**SCO4185 (Asparaginase), Streptomyces coelicolor [Q9K4F5]**

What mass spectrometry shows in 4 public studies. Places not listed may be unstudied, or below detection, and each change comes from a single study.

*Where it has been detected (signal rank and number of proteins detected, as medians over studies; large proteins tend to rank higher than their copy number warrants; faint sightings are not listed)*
- cultured cells | #520 of 1900 (2 studies, 230 to 820)

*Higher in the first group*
- 65 h vs 33 h after inoculation (after vs before phosphate depletion) — mycelium of Streptomyces coelicolor M1152 from batch fermentations — 1.7× (n=3)
- strain 2H1I vs wild type — Streptomyces coelicolor colonies grown on SFM agar — quantified only in 2H1I (n=3)